## Trypanosoma cruzi Tc00.1047053510301.20 Fructose-bisphosphate aldolase [Q4D0Q0]

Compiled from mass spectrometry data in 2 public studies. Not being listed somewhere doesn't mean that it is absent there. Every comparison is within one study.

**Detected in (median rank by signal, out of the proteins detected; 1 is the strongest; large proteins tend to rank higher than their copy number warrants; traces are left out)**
- epimastigotes | #32 of 7500 (1 study)
- trypomastigotes | #58 of 3400 (1 study)
- cultured cells | #64 of 1900 (1 study)
- amastigotes | #110 of 4700 (1 study)
- cultured cells | #120 of 1900 (1 study)